**NDUFAF5 (Arginine-hydroxylase NDUFAF5, mitochondrial), Homo sapiens**

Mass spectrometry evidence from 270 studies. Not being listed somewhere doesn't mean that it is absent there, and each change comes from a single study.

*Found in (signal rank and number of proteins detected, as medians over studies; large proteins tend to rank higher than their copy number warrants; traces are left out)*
- interventricular septum	rank 1200 of 5400 (1 study)
- AMO-1 cells	rank 1500 of 5300 (1 study)
- OVCAR-8 cells	rank 1700 of 6000 (1 study)
- right ventricle myocardium	rank 1200 of 2600 (1 study)
- myocardium	rank 1800 of 6000 (1 study)
- skeletal muscle fibers	rank 1300 of 2800 (2 studies, 1200 to 1300)
- right atrium	rank 1800 of 5200 (2 studies, 1700 to 1900)
- left ventricle myocardium	rank 1300 of 2700 (2 studies, 1000 to 1600)
- IMR-90 cells	rank 2200 of 7500 (1 study)
- left ventricle	rank 1800 of 5000 (5 studies, 1400 to 2500)
- heart left ventricle	rank 2000 of 5500 (3 studies, 1300 to 2900)
- left atrium	rank 2000 of 5300 (1 study)
- patient-derived tumoroids	rank 2300 of 6600 (1 study)
- gingival fibroblasts (Homo sapiens with Human alphaherpesvirus 1)	rank 2100 of 5200 (1 study)
- heart	rank 1900 of 4200 (3 studies, 900 to 2200)
- occipital artery	rank 1900 of 4200 (1 study)
- NCI-H660 cells	rank 2900 of 9500 (1 study)
- iPSC-derived astrocytes	rank 2400 of 6000 (2 studies, 2100 to 2600)
- right atrial appendage	rank 2000 of 3900 (1 study)
- QH cells	rank 2000 of 3500 (1 study)
- SW1463 cells	rank 3200 of 8600 (1 study)
- kidney tubules	rank 2400 of 5000 (1 study)
- lymphoma cell lines	rank 3300 of 9100 (1 study)
- soleus muscle	rank 2100 of 3600 (1 study)
- prostate tumor orthograft (Homo sapiens with Mus musculus)	rank 1800 of 2700 (1 study)
- PEO1 cells	rank 2800 of 6300 (1 study)
- Hs 578T cells	rank 2700 of 5500 (1 study)
- induced hepatocytes	rank 2900 of 5900 (1 study)
- sperm	rank 3100 of 6800 (2 studies, 3000 to 3300)
- HT-1080 cells	rank 3500 of 8200 (3 studies, 3000 to 3500)
- frontal cortex	rank 2500 of 4100 (3 studies, 2000 to 3100)
- skeletal muscle	rank 2600 of 4400 (2 studies, 2000 to 3100)
- TT cells	rank 3500 of 8100 (1 study)
- iPSC-derived dopaminergic neurons	rank 3600 of 8800 (1 study)
- BT-474 cells	rank 3500 of 8000 (2 studies, 3000 to 4000)
- parietal cortex	rank 2400 of 3700 (1 study)
- subcutaneous adipose tissue	rank 2500 of 3900 (1 study)
- temporal artery	rank 2600 of 4200 (1 study)
- OMM2.3 cells	rank 2300 of 3300 (1 study)
- jejunal enterocytes	rank 3100 of 6200 (1 study)
- prefrontal cortex	rank 3700 of 8500 (1 study)
- OV231 cells	rank 3400 of 7200 (1 study)
- A549 cells (Homo sapiens with Simian adenovirus Y25 with Severe acute respiratory syndrome coronavirus 2)	rank 3300 of 6400 (1 study)
- cerebral cortex	rank 3200 of 6100 (2 studies, 2900 to 3500)
- HepG2 cells	rank 3500 of 7200 (15 studies, middle half 2600 to 4100)
- LGG275 astrocytoma cells	rank 3000 of 5300 (1 study)
- PSN1 cells	rank 3900 of 8900 (1 study)
- CA1 region of hippocampus	rank 3100 of 5300 (1 study)
- thoracic aorta	rank 3500 of 6800 (1 study)
- iPSC-derived cardiomyocytes	rank 3400 of 6500 (3 studies, 2500 to 4500)
- SW620 cells	rank 3900 of 7900 (1 study)
- GP2d cells	rank 3600 of 6700 (1 study)
- LNCaP cells	rank 3500 of 6400 (4 studies, 2500 to 3600)
- RC-K8 cells	rank 3900 of 7800 (1 study)
- kidney	rank 3500 of 6400 (1 study)
- hippocampus	rank 3200 of 5300 (1 study)
- primary hepatocytes	rank 3200 of 5400 (2 studies, 3100 to 3400)
- A549-hACE2 cells	rank 3600 of 6700 (1 study)
- prostate cancer cells	rank 4400 of 9600 (1 study)
- MCF10A cells	rank 3800 of 7200 (3 studies, 2300 to 4900)
- OVCAR-3 cells	rank 4200 of 8700 (2 studies, 3300 to 5000)
- MEG-01 cells	rank 3800 of 7300 (2 studies, 3300 to 4400)
- kidney tubulointerstitium	rank 3700 of 6800 (1 study)
- A549-hACE2 cells (Homo sapiens with Severe acute respiratory syndrome coronavirus 2)	rank 3700 of 6700 (1 study)
- GSC456 glioblastoma stem cells	rank 3800 of 7000 (1 study)
- mammary epithelial and breast cancer cell lines	rank 3000 of 4300 (1 study)
- MIA PaCa-2 cells	rank 4000 of 7700 (2 studies)
- A375 cells	rank 4100 of 8000 (4 studies, 2900 to 5200)
- glioma stem cells	rank 4200 of 8500 (2 studies, 2500 to 5900)
- A549 cells (Homo sapiens with Influenza A virus)	rank 4300 of 8800 (2 studies, 4200 to 4500)
- RCC4 cells	rank 3700 of 6300 (1 study)
- A549 cells	rank 4000 of 7300 (13 studies, middle half 3800 to 4400)
- MelJuSo cells	rank 3900 of 6700 (1 study)
- hepatocytes	rank 3400 of 5200 (1 study)
- liver	rank 3500 of 5400 (7 studies, 3000 to 4500)
- granulosa cells	rank 3200 of 4600 (1 study)
- HEK293T cells	rank 4100 of 7500 (12 studies, middle half 3400 to 5100)
- AML cells	rank 3700 of 6200 (2 studies, 3400 to 4100)
- BE(2)-C cells	rank 4100 of 7400 (1 study)
- SK-N-BE(2) cells	rank 4200 of 7600 (1 study)
- MCF-7 cells	rank 4200 of 7800 (7 studies, 2200 to 5600)
- RKO cells	rank 4200 of 7300 (2 studies, 3800 to 4500)
- HT-29 cells	rank 4500 of 8600 (2 studies, 3300 to 5700)
- A549-ACE2 cells (Homo sapiens with Severe acute respiratory syndrome coronavirus 2)	rank 3900 of 6300 (1 study)
- choroid plexus organoids	rank 3900 of 6300 (1 study)
- A549-ACE2 cells	rank 3900 of 6300 (1 study)
- HUVEC-CS cells	rank 3800 of 5900 (1 study)
- placenta barrier model	rank 4100 of 7000 (1 study)
- Huh7 cells (Homo sapiens with Severe acute respiratory syndrome coronavirus 2)	rank 4300 of 7600 (1 study)
- temporal cortex	rank 3600 of 5300 (1 study)
- kidney cortex	rank 3900 of 6200 (1 study)
- adrenal gland	rank 4200 of 6900 (2 studies)
- lung	rank 4700 of 8800 (1 study)
- N/TERT-1 keratinocytes	rank 4200 of 6900 (1 study)
- HEK293T cells (Homo sapiens with Severe acute respiratory syndrome coronavirus 2)	rank 3600 of 5200 (1 study)
- pancreatic cancer cells	rank 4200 of 7000 (2 studies, 3900 to 4600)
- EBC-1 cells	rank 4300 of 7100 (1 study)
- CD8+ CAR-T cells	rank 4000 of 6400 (1 study)
- proximal tubular epithelial cells	rank 4100 of 6400 (1 study)
- cultured breast cell line	rank 4200 of 6900 (1 study)
- SW480 cells	rank 4800 of 8500 (3 studies, 4300 to 6400)
- KYSE-270 cells	rank 4700 of 8300 (1 study)
- cerebral organoids	rank 4100 of 6100 (1 study)
- Jurkat cells	rank 4800 of 8400 (3 studies, 4100 to 5400)
- HFFF-TERT fibroblasts (Homo sapiens with Human betaherpesvirus 5)	rank 4100 of 6200 (1 study)
- MDA-MB-231 cells	rank 5100 of 9300 (4 studies, 2500 to 6000)
- SUM159PT cells	rank 4200 of 6400 (1 study)
- dermal microvascular endothelial cells	rank 4300 of 6500 (1 study)
- iPSC-derived neurons	rank 4600 of 7600 (2 studies, 4500 to 4800)
- LS1034 cells	rank 4700 of 7900 (1 study)
- K562 cells	rank 4700 of 7700 (5 studies, 3300 to 5700)
- U2OS cells	rank 4900 of 8300 (2 studies, 4100 to 5700)
- hTERT RPE-1 cells	rank 4700 of 7800 (2 studies, 4500 to 5000)
- HMC3 cells	rank 4800 of 8100 (2 studies, 4600 to 5000)
- SU.86.86 cells	rank 4800 of 7900 (1 study)
- colorectal tumor	rank 5400 of 10000 (1 study)
- HCT116 cells	rank 5000 of 8500 (6 studies, 3900 to 6600)
- cancer-associated fibroblasts	rank 4300 of 6400 (1 study)
- Flp-In T-REx 293 cells	rank 4900 of 8300 (1 study)
- induced pluripotent stem cells	rank 4500 of 7000 (2 studies, 3900 to 5200)
- 293T cells	rank 4700 of 7600 (1 study)
- 293T cells (Homo sapiens with Severe acute respiratory syndrome coronavirus 2)	rank 4700 of 7600 (1 study)
- MM.1S cells	rank 4500 of 6900 (4 studies, 1900 to 5200)
- WM239A cells	rank 4600 of 7200 (1 study)
- umbilical vein endothelial cells	rank 4400 of 6500 (1 study)
- PANC-1 cells	rank 5000 of 8200 (2 studies, 4900 to 5100)
- pancreatic neuroendocrine neoplasm	rank 4600 of 7000 (1 study)
- QBI-293 cells	rank 4600 of 7000 (1 study)
- HEK293 cells	rank 4800 of 7600 (10 studies, middle half 4100 to 5500)
- HAP1 cells	rank 4800 of 7600 (5 studies, 3300 to 5700)
- MV4-11 cells	rank 5100 of 8400 (2 studies, 4200 to 5900)
- cancer cell lines	rank 4500 of 6600 (1 study)
- colorectal cancer organoids	rank 4500 of 6400 (1 study)
- PC-3 cells	rank 5100 of 8300 (2 studies, 5000 to 5100)
- kidney endothelial cells	rank 5200 of 8500 (1 study)
- aortic endothelial cells	rank 5200 of 8600 (1 study)
- Ramos cells	rank 4600 of 6600 (1 study)
- KCNR cells	rank 5300 of 8700 (1 study)
- LS180 cells	rank 5900 of 11000 (1 study)
- blood outgrowth endothelial cells	rank 5200 of 8300 (1 study)
- skin organoid epidermis	rank 4800 of 7100 (1 study)
- SNU-C5 cells (Homo sapiens with Escherichia coli)	rank 5400 of 9100 (1 study)
- DLD-1 cells	rank 5500 of 9300 (2 studies, 5100 to 5900)
- lung endothelial cells	rank 5300 of 8500 (1 study)
- white matter	rank 4700 of 6900 (1 study)
- brain endothelial cells	rank 5300 of 8500 (1 study)
- LP-1 cells	rank 5200 of 8100 (1 study)
- microglia	rank 4900 of 7200 (1 study)
- SNU-C5 cells	rank 5100 of 8000 (1 study)
- breast	rank 4900 of 7300 (1 study)
- liver endothelial cells	rank 5300 of 8400 (1 study)
- Huh7 cells	rank 5200 of 8200 (5 studies, 2800 to 6200)
- cholangiocytes	rank 5000 of 7500 (1 study)
- MEL202 R625G-DEG cells	rank 5200 of 7900 (1 study)
- HEK293 Flp-In cells	rank 5400 of 8400 (1 study)
- SK-MEL-28 cells	rank 6100 of 11000 (1 study)
- OV81.2 cells	rank 5000 of 7200 (1 study)
- BT-20 cells	rank 5300 of 8100 (1 study)
- pancreatic tumor	rank 5200 of 7600 (1 study)
- D283 Med cells	rank 5800 of 9600 (1 study)
- T-ALL cells	rank 5200 of 7500 (1 study)
- cardiac endothelial cells	rank 5500 of 8400 (1 study)
- T-REx-293 cells	rank 5700 of 8900 (1 study)
- MAST109 cells	rank 5700 of 8700 (1 study)
- SH-SY5Y cells	rank 5800 of 9000 (6 studies, 4300 to 6100)
- kidney tubular epithelial cells	rank 6000 of 9200 (1 study)
- NCI-H1975 cells	rank 5500 of 7900 (1 study)
- HUVEC	rank 5900 of 8900 (2 studies, 5800 to 6000)
- foreskin fibroblasts	rank 5900 of 9000 (1 study)
- head and neck squamous cell carcinoma tumor	rank 6200 of 9200 (1 study)
- 1321N1 cells	rank 6700 of 11000 (1 study)
- MDA-MB-468 cells	rank 6700 of 11000 (1 study)

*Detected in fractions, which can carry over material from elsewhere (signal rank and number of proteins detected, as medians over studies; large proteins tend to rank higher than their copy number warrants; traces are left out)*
- HEK293 cells, mitochondria	rank 1800 of 7000 (2 studies)

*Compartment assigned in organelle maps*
- mitochondrion	U2OS cells, NCI-H1975 cells, Flp-In 293 cells, MRC-5 cells, liver, HEK293 cells, SGBS adipocytes, iNeurons, A549 cells

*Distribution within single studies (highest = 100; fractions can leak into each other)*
- SK-BR-3 cells 100, LCC2 cells 69, HCC1937 cells 61, BT-549 cells 57, down to HCC70 cells 45
- HCC2157 cells 100, HCC1937 cells 73, MDA-MB-453 cells 68, MDA-MB-231 cells 54, down to BT-549 cells 50
- SK-MEL-3 cells 100, SH-4 cells 69, G-361 cells 53, SK-MEL-1 cells 40, down to RPMI-7951 cells 24
- TT cells 100, KYSE-270 cells 49, SU.86.86 cells 38, COR-L24 cells 4
- HepG2 cells 100, HuH-6 cells 54, HuH-1 cells 48, Hep3B cells 47, down to HLF cells 30
- HepG2 cells 100, Huh-6 cells 54, HuH-1 cells 48, Hep3B cells 47, down to PH5CM-LTb1 cells 24
- fractions of HEK293T cells: microsomes 100, whole 35, REEP5-positive ER membrane vesicles 34
- fractions of MDA-MB-231 cells: motile vesicles 100, blebbisomes 41, large extracellular vesicles 14, small extracellular vesicles 7

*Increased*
- CR-1-31-B (10 nM, 36 h) vs DMSO, in human A375 melanoma cells: 1.6× (n=4)
- cortical organoids (BrainPhys medium) vs undifferentiated iPSCs, in 10-week cortical organoids differentiated from human induced pluripotent stem cells vs human induced pluripotent stem cells (UCLiOO017-A-1 line): quantified only in BrainPhys organoid (n=3)
- rosiglitazone vs solvent control, in adipocytes differentiated in culture from stromal vascular fraction cells of human subcutaneous adipose tissue: quantified only in rosiglitazone (n=7)
- narciclasine (24 h) vs DMSO, in human HMC3 microglial cells: 2.2× (n=3)
- Torin2 (24 h) vs DMSO, in human HMC3 microglial cells: 1.9× (n=3)
- PHD2 and GSTP1 double knockout vs control, in human HT29 colorectal cancer cells: 1.7× (n=3)
- induced hepatocytes vs iPSCs, both control, in induced hepatocytes differentiated from human iPSCs in culture vs human induced pluripotent stem cells: 1.7× (n=5)
- Ngn2-induced neurons (18 days) vs hiPSCs, in human hiPSC-derived Ngn2-induced neurons vs human hiPSCs: 5× (n=2)
- day 10 vs day 0 of neuronal differentiation, in H9 human embryonic stem cells differentiating into induced neurons by NGN2 induction: 1.5× (n=2)
- day 12 vs day 0 of neuronal differentiation, in H9 human embryonic stem cells differentiating into induced neurons by NGN2 induction: 1.5× (n=2)
- day 60 vs day 5 of maturation, wild type, in human iPSC-derived cardiomyocytes: 6.4× (n=3)
- day 13 of differentiation vs day 0 iPSCs, in human Ff-I01 iPSCs differentiated into hepatocyte-like cells in 2D culture: 1.9× (n=3)
- day 17 of differentiation vs day 0 iPSCs, in human Ff-I01 iPSCs differentiated into hepatocyte-like cells in 2D culture: 3.8× (n=2)
- day 21 of differentiation vs day 0 iPSCs, in human Ff-I01 iPSCs differentiated into hepatocyte-like cells in 2D culture: 2.3× (n=3)
- apical-out suspension culture vs Matrigel culture, both in differentiation medium for 6 days, in human jejunal enteroids derived from adult stem cells: 5.6× (n=4)
- differentiation day 3 (72 h) vs proliferating myoblasts (day -1), in immortalized human KM155C25 skeletal muscle satellite cells: 1.3× (n=3)
- LNCaP prostate cancer cells vs benign RWPE-1 cells, both in MEM, in human LNCaP prostate cancer cells vs human RWPE-1 benign prostate epithelial cells: 2.6× (n=3)
- E14 (1 µM, 18 h) vs DMSO, in human MM.1S multiple myeloma cells: 1.8× (n=4)
- doxycycline-induced CDS2 knockout vs DMSO vehicle, in human OMM2.5 uveal melanoma cells expressing Cas9 with a doxycycline-inducible CDS2 sgRNA: 1.4× (n=3)
- differentiation for 10 days vs undifferentiated, wild type, in human SH-SY5Y neuroblastoma cells: 2.1× (n=3)
- SW620 vs SW480 cells, in human SW620 colorectal adenocarcinoma cells vs human SW480 colorectal adenocarcinoma cells: 1.4× (n=3)
- PMA-differentiated M0 macrophages vs undifferentiated THP-1 monocytes, in PMA-differentiated human THP-1 macrophages vs human THP-1 cells: 2.2× (n=3)
- TBXT-inhibiting DARPin D4 vs control DARPin E3_5, both with non-targeting sgRNA, in human UM-Chor1 chordoma cells expressing Cas9: 1.7× (n=3)
- reconditioning with whole blood vs decellularized, in tissue-engineered human veins: 5× (n=15)

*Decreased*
- TGS1 knockdown vs control shRNA, in human acute myeloid leukaemia cells: 1.6× (n=3)
- HSV-1 infection 48 h vs 0 h, in human gingival fibroblasts cultured in vitro: 2.4× (n=3)
- HSV-1 infection 72 h vs 0 h, in human gingival fibroblasts cultured in vitro: 1.6× (n=3)
- BRG1 knockout after 8 months vs early time point, in human HCT116 colorectal cancer cells: 1.3× (n=2)
- COX6B1 knockout vs wild type, in human HEK293 cells: 3.6× (n=3)
- DMAC1 knockout vs wild type, in human HEK293T cells: quantified only in wild type (n=3)
- iPSC 201B7 vs parental dermal fibroblasts, in human induced pluripotent stem cells 201B7 vs human dermal fibroblasts HDF1388 in culture: 2.7× (n=3)
- day 8 vs day 0 of neuronal induction, 2D culture, in human ReNcell neural stem cells differentiated into neurons: 1.5× (n=2)
- temozolomide for 6 days vs untreated, in human U251 glioblastoma cells under continuous temozolomide treatment: 1.8× (n=5)

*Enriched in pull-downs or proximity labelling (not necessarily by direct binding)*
- NDUFAF5-HA pull-down vs mock, in anti-HA pull-downs from cultured human cells: 28× (n=5)
- NDUFAF8-HA pull-down vs mock pull-down, in anti-HA pull-downs from human cultured cells: quantified only in NDUFAF8-HA (n=4)
- anti-G9a pull-down vs control IgG pull-down, in immunoprecipitates from human induced pluripotent stem cells: quantified only in G9a IP (n=3, technical repeats)

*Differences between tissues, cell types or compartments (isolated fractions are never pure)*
- membrane/organelle fraction vs cytosol, resting cells, in Homo sapiens CD4+ T cells: 3.1× higher (n=3)
- microsomes vs cell lysate, in human HEK293T cells expressing cleavable epitope-tagged REEP5: 2.6× higher (n=3)
- HepG2 cells vs PH5CH hepatocytes, in Homo sapiens: 2.8× higher (n=3)
- MoVes vs small EVs, in extracellular vesicles from human MDA-MB-231 breast cancer cells: 15× higher (n=3)